Bos taurus POLR1C – DNA-directed RNA polymerases I and III subunit RPAC1 [Q32L22]

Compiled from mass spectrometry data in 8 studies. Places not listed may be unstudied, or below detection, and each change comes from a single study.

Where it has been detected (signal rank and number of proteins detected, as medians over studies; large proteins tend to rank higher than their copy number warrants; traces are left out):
• myoblasts  #2000 of 4800 (1 study)
• submandibular gland  #1700 of 3100 (1 study)
• blastocyst  #1500 of 2300 (1 study)
• testis  #2300 of 4400 (1 study)
• arcuate nucleus  #2600 of 4300 (1 study)
• anterior pituitary  #2600 of 3800 (1 study)
• granulosa cells  #2800 of 4100 (1 study)

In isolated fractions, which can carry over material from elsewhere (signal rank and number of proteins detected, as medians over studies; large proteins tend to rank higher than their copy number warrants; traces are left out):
• endometrium, decellularized extracellular matrix  #420 of 1900 (1 study)

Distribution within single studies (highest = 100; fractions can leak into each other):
• endometrium decellularized extracellular matrix 100, oviduct decellularized extracellular matrix 54, ovarian cortex decellularized extracellular matrix 51, ovarian medulla decellularized extracellular matrix 41

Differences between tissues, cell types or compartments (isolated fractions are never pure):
• endometrium vs oviduct — Bos taurus decellularized extracellular matrix — 1.8-fold higher (n=10)